== Trypanosoma cruzi Tc00.1047053511281.60 – Pyruvate kinase ==

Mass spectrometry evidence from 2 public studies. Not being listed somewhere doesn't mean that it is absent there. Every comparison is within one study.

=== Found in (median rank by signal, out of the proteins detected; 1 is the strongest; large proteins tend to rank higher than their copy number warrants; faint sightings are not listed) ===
epimastigotes | no. 700 of 7500 (1 study)
cultured cells | no. 370 of 1900 (1 study)
trypomastigotes | no. 690 of 3400 (1 study)
cultured cells | no. 540 of 1900 (1 study)
amastigotes | no. 1300 of 4700 (1 study)